## Felis catus RHOA (Ras homolog family member A)

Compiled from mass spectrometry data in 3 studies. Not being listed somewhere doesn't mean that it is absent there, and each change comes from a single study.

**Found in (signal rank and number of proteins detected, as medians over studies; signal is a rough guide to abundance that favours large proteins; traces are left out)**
oocytes [no. 380 of 3200 (1 study)]
skeletal muscle [no. 580 of 2100 (1 study)]
heart [no. 320 of 530 (1 study)]
connective tissue [no. 840 of 1800 (1 study)]